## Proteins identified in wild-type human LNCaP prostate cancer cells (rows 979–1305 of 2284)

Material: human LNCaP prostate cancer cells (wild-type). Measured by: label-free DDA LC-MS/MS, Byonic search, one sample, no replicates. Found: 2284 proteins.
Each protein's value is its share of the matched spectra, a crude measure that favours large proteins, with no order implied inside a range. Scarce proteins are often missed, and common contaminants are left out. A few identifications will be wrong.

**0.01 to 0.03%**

| Symbol | Description |
| --- | --- |
| AADAT | Kynurenine/alpha-aminoadipate aminotransferase, mitochondrial |
| AARS2 | Alanine--tRNA ligase, mitochondrial |
| ABCE1 | ATP-binding cassette sub-family E member 1 |
| ACP1 | Low molecular weight phosphotyrosine protein phosphatase |
| ACSF3 | Malonate--CoA ligase ACSF3, mitochondrial |
| ACTR1A | Alpha-centractin |
| ACTR2 | Actin-related protein 2 |
| ADH5 | Alcohol dehydrogenase class-3 |
| ADNP | Activity-dependent neuroprotector homeobox protein |
| AHCTF1 | Protein ELYS |
| AHCYL2 | Adenosylhomocysteinase 3 |
| ALCAM | CD166 antigen |
| ANXA4 | Annexin A4 |
| AP1B1 | AP-1 complex subunit beta-1 |
| AP2M1 | AP-2 complex subunit mu |
| API5 | Apoptosis inhibitor 5 |
| ARFIP1 | Arfaptin-1 |
| ARHGAP30 | Rho GTPase-activating protein 30 |
| ARID2 | AT-rich interactive domain-containing protein 2 |
| ARMCX3 | Armadillo repeat-containing X-linked protein 3 |
| ASNS | Asparagine synthetase [glutamine-hydrolyzing] |
| ATP13A1 | Endoplasmic reticulum transmembrane helix translocase |
| ATP2C1 | Calcium-transporting ATPase type 2C member 1 |
| ATP5MK | ATP synthase F(0) complex subunit k, mitochondrial |
| ATP5PF | ATP synthase peripheral stalk subunit F6, mitochondrial |
| ATP6V0A1 | V-type proton ATPase 116 kDa subunit a 1 |
| ATXN2 | Ataxin-2 |
| BAIAP2 | BAR/IMD domain-containing adapter protein 2 |
| BPNT1 | 3'(2'),5'-bisphosphate nucleotidase 1 |
| BZW1 | eIF5-mimic protein 2 |
| CANT1 | Soluble calcium-activated nucleotidase 1 |
| CAPN1 | Calpain-1 catalytic subunit |
| CAPNS1 | Calpain small subunit 1 |
| CAPZA2 | F-actin-capping protein subunit alpha-2 |
| CARS1 | Cysteine--tRNA ligase, cytoplasmic |
| CBX5 | Chromobox protein homolog 5 |
| CCDC124 | Coiled-coil domain-containing protein 124 |
| CD99 | CD99 antigen |
| CDC37 | Hsp90 co-chaperone Cdc37 |
| CDC73 | Parafibromin |
| CELF1 | CUGBP Elav-like family member 1 |
| CGN | Cingulin |
| CHDH | Choline dehydrogenase, mitochondrial |
| CHERP | Calcium homeostasis endoplasmic reticulum protein |
| CHMP2A | Charged multivesicular body protein 2a |
| CHORDC1 | Cysteine and histidine-rich domain-containing protein 1 |
| CHTOP | Chromatin target of PRMT1 protein |
| CIRBP | Cold-inducible RNA-binding protein |
| CLINT1 | Clathrin interactor 1 |
| CLNS1A | Methylosome subunit pICln |
| CLTA | Clathrin light chain A |
| CNP | 2',3'-cyclic-nucleotide 3'-phosphodiesterase |
| COG4 | Conserved oligomeric Golgi complex subunit 4 |
| COPS4 | COP9 signalosome complex subunit 4 |
| CPSF6 | Cleavage and polyadenylation specificity factor subunit 6 |
| CSNK2A1 | Casein kinase II subunit alpha |
| CYB5R1 | NADH-cytochrome b5 reductase 1 |
| CYFIP1 | Cytoplasmic FMR1-interacting protein 1 |
| DAG1 | Dystroglycan 1 |
| DAZAP1 | DAZ-associated protein 1 |
| DCTN2 | Dynactin subunit 2 |
| DDAH1 | N(G),N(G)-dimethylarginine dimethylaminohydrolase 1 |
| DDRGK1 | DDRGK domain-containing protein 1 |
| DDX1 | ATP-dependent RNA helicase DDX1 |
| DDX23 | Probable ATP-dependent RNA helicase DDX23 |
| DDX27 | Probable ATP-dependent RNA helicase DDX27 |
| DDX28 | Probable ATP-dependent RNA helicase DDX28 |
| DDX54 | ATP-dependent RNA helicase DDX54 |
| DLG1 | Disks large homolog 1 |
| DNAJA1 | DnaJ homolog subfamily A member 1 |
| DNAJC3 | DnaJ homolog subfamily C member 3 |
| DNTTIP2 | Deoxynucleotidyltransferase terminal-interacting protein 2 |
| DPM1 | Dolichol-phosphate mannosyltransferase subunit 1 |
| DPP7 | Dipeptidyl peptidase 2 |
| DSTN | Destrin |
| DUT | Deoxyuridine 5'-triphosphate nucleotidohydrolase, mitochondrial |
| EBNA1BP2 | Probable rRNA-processing protein EBP2 |
| EIF3G | Eukaryotic translation initiation factor 3 subunit G |
| EIF3M | Eukaryotic translation initiation factor 3 subunit M |
| ELOB | Elongin-B |
| ENSA | Alpha-endosulfine |
| EPPK1 | Epiplakin |
| ERMP1 | Endoplasmic reticulum metallopeptidase 1 |
| ERP44 | Endoplasmic reticulum resident protein 44 |
| ETFDH | Electron transfer flavoprotein-ubiquinone oxidoreductase, mitochondrial |
| FDPS | Farnesyl pyrophosphate synthase |
| FDXR | NADPH:adrenodoxin oxidoreductase, mitochondrial |
| FKBP8 | Peptidyl-prolyl cis-trans isomerase FKBP8 |
| FLOT2 | Flotillin-2 |
| FOXA1 | Hepatocyte nuclear factor 3-alpha |
| FXR2 | RNA-binding protein FXR2 |
| FYTTD1 | UAP56-interacting factor |
| GCC2 | GRIP and coiled-coil domain-containing protein 2 |
| GFPT1 | Glutamine--fructose-6-phosphate aminotransferase [isomerizing] 1 |
| GGH | Gamma-glutamyl hydrolase |
| GLG1 | Golgi apparatus protein 1 |
| GOLGA5 | Golgin subfamily A member 5 |
| GORASP2 | Golgi reassembly-stacking protein 2 |
| GPATCH4 | G patch domain-containing protein 4 |
| GSPT1 | Eukaryotic peptide chain release factor GTP-binding subunit ERF3A |
| GSTZ1 | Maleylacetoacetate isomerase |
| GUSB | Beta-glucuronidase |
| H1-2 | Histone H1.2 |
| HACL1 | 2-hydroxyacyl-CoA lyase 1 |
| HEATR1 | HEAT repeat-containing protein 1 |
| HEBP2 | Heme-binding protein 2 |
| HID1 | Protein HID1 |
| HIVEP3 | Transcription factor HIVEP3 |
| HMGCS2 | Hydroxymethylglutaryl-CoA synthase, mitochondrial |
| HMGN1 | Non-histone chromosomal protein HMG-14 |
| HNRNPDL | Heterogeneous nuclear ribonucleoprotein D-like |
| HSPH1 | Heat shock protein 105 kDa |
| HTATSF1 | 17S U2 SnRNP complex component HTATSF1 |
| HUWE1 | E3 ubiquitin-protein ligase HUWE1 |
| IARS1 | Isoleucine--tRNA ligase, cytoplasmic |
| KGD4 | Alpha-ketoglutarate dehydrogenase component 4 |
| KPNA2 | Importin subunit alpha-1 |
| LACTB2 | Endoribonuclease LACTB2 |
| LAMTOR5 | Ragulator complex protein LAMTOR5 |
| LARP4 | La-related protein 4 |
| LBR | Delta(14)-sterol reductase LBR |
| LCP1 | Plastin-2 |
| LEMD2 | LEM domain-containing protein 2 |
| LIMA1 | LIM domain and actin-binding protein 1 |
| LRRFIP1 | Leucine-rich repeat flightless-interacting protein 1 |
| LTA4H | Leukotriene A-4 hydrolase |
| LUC7L2 | Putative RNA-binding protein Luc7-like 2 |
| LYPLA1 | Acyl-protein thioesterase 1 |
| LYPLAL1 | Lysophospholipase-like protein 1 |
| MAP7 | Ensconsin |
| MBLAC2 | Acyl-coenzyme A thioesterase MBLAC2 |
| MBOAT7 | Membrane-bound acylglycerophosphatidylinositol O-acyltransferase MBOAT7 |
| MECP2 | Methyl-CpG-binding protein 2 |
| MFAP1 | Microfibrillar-associated protein 1 |
| MICOS13 | MICOS complex subunit MIC13 |
| MMAB | Corrinoid adenosyltransferase MMAB |
| MME | Neprilysin |
| MOGS | Mannosyl-oligosaccharide glucosidase |
| MRE11 | Double-strand break repair protein MRE11 |
| MRPL13 | Large ribosomal subunit protein uL13m |
| MRPL14 | Large ribosomal subunit protein uL14m |
| MRPL24 | Large ribosomal subunit protein uL24m |
| MRPL28 | Large ribosomal subunit protein bL28m |
| MRPL39 | Large ribosomal subunit protein mL39 |
| MRPL4 | Large ribosomal subunit protein uL4m |
| MRPL40 | Large ribosomal subunit protein mL40 |
| MRPL49 | Large ribosomal subunit protein mL49 |
| MRPL58 | Large ribosomal subunit protein mL62 |
| MRPS15 | Small ribosomal subunit protein uS15m |
| MRPS18A | Large ribosomal subunit protein mL66 |
| MRPS18B | Small ribosomal subunit protein mS40 |
| MRPS2 | Small ribosomal subunit protein uS2m |
| MRPS27 | Small ribosomal subunit protein mS27 |
| MRPS35 | Small ribosomal subunit protein mS35 |
| MRPS5 | Small ribosomal subunit protein uS5m |
| MRPS7 | Small ribosomal subunit protein uS7m |
| MRRF | Ribosome-recycling factor, mitochondrial |
| MRTO4 | mRNA turnover protein 4 homolog |
| MTHFD2 | Bifunctional methylenetetrahydrofolate dehydrogenase/cyclohydrolase, mitochondrial |
| MTREX | Exosome RNA helicase MTR4 |
| MTX1 | Metaxin-1 |
| MYEF2 | Myelin expression factor 2 |
| NAPA | Alpha-soluble NSF attachment protein |
| NDC1 | Nucleoporin NDC1 |
| NDUFA13 | NADH dehydrogenase [ubiquinone] 1 alpha subcomplex subunit 13 |
| NDUFS8 | NADH dehydrogenase [ubiquinone] iron-sulfur protein 8, mitochondrial |
| NECAP1 | Adaptin ear-binding coat-associated protein 1 |
| NFIX | Nuclear factor 1 X-type |
| NHSL3 | NHS-like protein 3 |
| NIFK | MKI67 FHA domain-interacting nucleolar phosphoprotein |
| NIPSNAP3A | Protein NipSnap homolog 3A |
| NIT2 | Omega-amidase NIT2 |
| NME3 | Nucleoside diphosphate kinase 3 |
| NOP14 | Nucleolar protein 14 |
| NOP16 | Nucleolar protein 16 |
| NSA2 | Ribosome biogenesis protein NSA2 homolog |
| NT5DC2 | 5'-nucleotidase domain-containing protein 2 |
| NTPCR | Cancer-related nucleoside-triphosphatase |
| NUCB1 | Nucleobindin-1 |
| NUCKS1 | Nuclear ubiquitous casein and cyclin-dependent kinase substrate 1 |
| NUP133 | Nuclear pore complex protein Nup133 |
| NUP35 | Nucleoporin NUP35 |
| NUP54 | Nucleoporin p54 |
| NUP62 | Nuclear pore glycoprotein p62 |
| NUP88 | Nuclear pore complex protein Nup88 |
| NVL | Nuclear valosin-containing protein-like |
| OCIAD2 | OCIA domain-containing protein 2 |
| OXSM | 3-oxoacyl-[acyl-carrier-protein] synthase, mitochondrial |
| PABPC4 | Polyadenylate-binding protein 4 |
| PACSIN2 | Protein kinase C and casein kinase substrate in neurons protein 2 |
| PAFAH1B3 | Platelet-activating factor acetylhydrolase IB subunit alpha1 |
| PARN | Poly(A)-specific ribonuclease PARN |
| PBRM1 | Protein polybromo-1 |
| PCMT1 | Protein-L-isoaspartate(D-aspartate) O-methyltransferase |
| PCYOX1 | Prenylcysteine oxidase 1 |
| PDAP1 | 28 kDa heat- and acid-stable phosphoprotein |
| PDCD6 | Programmed cell death protein 6 |
| PDHA1 | Pyruvate dehydrogenase E1 component subunit alpha, somatic form, mitochondrial |
| PDS5A | Sister chromatid cohesion protein PDS5 homolog A |
| PFDN2 | Prefoldin subunit 2 |
| PFKP | ATP-dependent 6-phosphofructokinase, platelet type |
| PGLS | 6-phosphogluconolactonase |
| PKN2 | Serine/threonine-protein kinase N2 |
| PLXNB2 | Plexin-B2 |
| PMPCB | Mitochondrial-processing peptidase subunit beta |
| POLR1C | DNA-directed RNA polymerases I and III subunit RPAC1 |
| POLR1G | DNA-directed RNA polymerase I subunit RPA34 |
| POLR2E | DNA-directed RNA polymerases I, II, and III subunit RPABC1 |
| PPCS | Phosphopantothenate--cysteine ligase |
| PPP1CB | Serine/threonine-protein phosphatase PP1-beta catalytic subunit |
| PPP2R2A | Serine/threonine-protein phosphatase 2A 55 kDa regulatory subunit B alpha isoform |
| PPP3CA | Protein phosphatase 3 catalytic subunit alpha |
| PPT1 | Palmitoyl-protein thioesterase 1 |
| PRKAR2A | cAMP-dependent protein kinase type II-alpha regulatory subunit |
| PRMT1 | Protein arginine N-methyltransferase 1 |
| PRP4K | Serine/threonine-protein kinase PRP4 homolog |
| PRPF3 | U4/U6 small nuclear ribonucleoprotein Prp3 |
| PRPF40A | Pre-mRNA-processing factor 40 homolog A |
| PRPF6 | Pre-mRNA-processing factor 6 |
| PSIP1 | PC4 and SFRS1-interacting protein |
| PSMA6 | Proteasome subunit alpha type-6 |
| PSMB7 | Proteasome subunit beta type-7 |
| PSMD5 | 26S proteasome non-ATPase regulatory subunit 5 |
| PSME1 | Proteasome activator complex subunit 1 |
| PTCD3 | Small ribosomal subunit protein mS39 |
| PTPA | Serine/threonine-protein phosphatase 2A activator |
| PYM1 | Partner of Y14 and mago |
| QARS1 | Glutamine--tRNA ligase |
| RAB18 | Ras-related protein Rab-18 |
| RAC1 | Ras-related C3 botulinum toxin substrate 1 |
| RANBP3 | Ran-binding protein 3 |
| RBM12 | RNA-binding protein 12 |
| RBM17 | Splicing factor 45 |
| RBM34 | RNA-binding protein 34 |
| RBM8A | RNA-binding protein 8A |
| RDH13 | Retinol dehydrogenase 13 |
| RER1 | Protein RER1 |
| RNPS1 | RNA-binding protein with serine-rich domain 1 |
| RPL17 | Large ribosomal subunit protein uL22 |
| RPL35 | Large ribosomal subunit protein uL29 |
| RPL38 | Large ribosomal subunit protein eL38 |
| RPL7L1 | Ribosomal protein uL30-like |
| RPS15 | Small ribosomal subunit protein uS19 |
| RPS24 | Small ribosomal subunit protein eS24 |
| RPS7 | Small ribosomal subunit protein eS7 |
| RRP1 | Ribosomal RNA processing protein 1 homolog A |
| RRP12 | RRP12-like protein |
| RRP9 | U3 small nucleolar RNA-interacting protein 2 |
| RTCB | RNA-splicing ligase RtcB homolog |
| SACM1L | Phosphatidylinositol-3-phosphatase SAC1 |
| SART3 | Spliceosome associated factor 3, U4/U6 recycling protein |
| SCAMP4 | Secretory carrier-associated membrane protein 4 |
| SCO2 | Protein SCO2 homolog, mitochondrial |
| SEC13 | Protein SEC13 homolog |
| SEC23A | Protein transport protein Sec23A |
| SEC23IP | SEC23-interacting protein |
| SEL1L | Protein sel-1 homolog 1 |
| SFXN3 | Sideroflexin-3 |
| SGPL1 | Sphingosine-1-phosphate lyase 1 |
| SH3GL1 | Endophilin-A2 |
| SH3GLB2 | Endophilin-B2 |
| SLC25A16 | Solute carrier family 25 member 16 |
| SMARCD2 | SWI/SNF-related matrix-associated actin-dependent regulator of chromatin subfamily D member 2 |
| SMARCE1 | SWI/SNF-related matrix-associated actin-dependent regulator of chromatin subfamily E member 1 |
| SNAP23 | Synaptosomal-associated protein 23 |
| SNAP29 | Synaptosomal-associated protein 29 |
| SNRPB | Small nuclear ribonucleoprotein-associated proteins B and B' |
| SNRPF | Small nuclear ribonucleoprotein F |
| SNU13 | NHP2-like protein 1 |
| SNW1 | SNW domain-containing protein 1 |
| SNX1 | Sorting nexin-1 |
| SRP68 | Signal recognition particle subunit SRP68 |
| SRPRA | Signal recognition particle receptor subunit alpha |
| SRR | Serine racemase |
| SRRT | Serrate RNA effector molecule homolog |
| SRSF11 | Serine/arginine-rich splicing factor 11 |
| SRSF7 | Serine/arginine-rich splicing factor 7 |
| SSR4 | Translocon-associated protein subunit delta |
| STAU2 | Double-stranded RNA-binding protein Staufen homolog 2 |
| STEAP1 | STEAP1 protein |
| STUB1 | E3 ubiquitin-protein ligase CHIP |
| STX12 | Syntaxin-12 |
| STX3 | Syntaxin-3 |
| STX4 | Syntaxin-4 |
| STX5 | Syntaxin-5 |
| SUB1 | Activated RNA polymerase II transcriptional coactivator p15 |
| SUPV3L1 | ATP-dependent RNA helicase SUPV3L1, mitochondrial |
| SURF6 | Surfeit locus protein 6 |
| SYNE2 | Nesprin-2 |
| TBC1D10B | TBC1 domain family member 10B |
| TBC1D5 | TBC1 domain family member 5 |
| TCEA1 | Transcription elongation factor A protein 1 |
| TCERG1 | Transcription elongation regulator 1 |
| TERF2IP | Telomeric repeat-binding factor 2-interacting protein 1 |
| TIAL1 | Nucleolysin TIAR |
| TIMM17B | Mitochondrial import inner membrane translocase subunit Tim17-B |
| TLE3 | Transducin-like enhancer protein 3 |
| TMED2 | Transmembrane emp24 domain-containing protein 2 |
| TMED9 | Transmembrane emp24 domain-containing protein 9 |
| TMOD3 | Tropomodulin-3 |
| TNPO1 | Transportin-1 |
| TOM1L2 | TOM1-like protein 2 |
| TOMM22 | Mitochondrial import receptor subunit TOM22 homolog |
| TOMM34 | Mitochondrial import receptor subunit TOM34 |
| TPP1 | Tripeptidyl-peptidase 1 |
| TRA2A | Transformer-2 protein homolog alpha |
| TRIM25 | E3 ubiquitin/ISG15 ligase TRIM25 |
| TRMT10C | tRNA methyltransferase 10 homolog C |
| TRMT1L | tRNA (guanine(27)-N(2))-dimethyltransferase |
| TRNT1 | CCA tRNA nucleotidyltransferase 1, mitochondrial |
| TTLL12 | Tubulin--tyrosine ligase-like protein 12 |
| TWF1 | Twinfilin-1 |
| UBE2M | NEDD8-conjugating enzyme Ubc12 |
| UBR4 | E3 ubiquitin-protein ligase UBR4 |
| UBXN1 | UBX domain-containing protein 1 |
| UQCRQ | Cytochrome b-c1 complex subunit 8 |
| UTP20 | Small subunit processome component 20 homolog |
| VAMP2 | Vesicle-associated membrane protein 2 |
| WARS1 | Tryptophan--tRNA ligase, cytoplasmic |
| WBP11 | WW domain-binding protein 11 |
| WDR1 | WD repeat-containing protein 1 |
| WDR36 | WD repeat-containing protein 36 |
| YWHAH | 14-3-3 protein eta |
| ZC3H11A | Zinc finger CCCH domain-containing protein 11A |
| ZC3H18 | Zinc finger CCCH domain-containing protein 18 |
| ZC3HAV1 | Zinc finger CCCH-type antiviral protein 1 |
| ZDHHC5 | Palmitoyltransferase ZDHHC5 |